**LOC100803241 – NAD-dependent epimerase/dehydratase domain-containing protein in Glycine max**

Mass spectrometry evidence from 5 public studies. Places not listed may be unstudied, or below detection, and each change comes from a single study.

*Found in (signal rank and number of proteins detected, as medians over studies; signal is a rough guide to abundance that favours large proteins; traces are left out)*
seed  rank 890 of 3500 (1 study)
alternative protein food  rank 1200 of 4300 (1 study)
leaf  rank 2800 of 7200 (1 study)
radicle  rank 1800 of 3100 (1 study)
root  rank 3300 of 5500 (1 study)

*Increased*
roots including hypocotyl of 4-day-old soybean seedlings, cultivar Enrei; flooding (2 days) vs non-flooded, in wild type: 1.6-fold (n=3)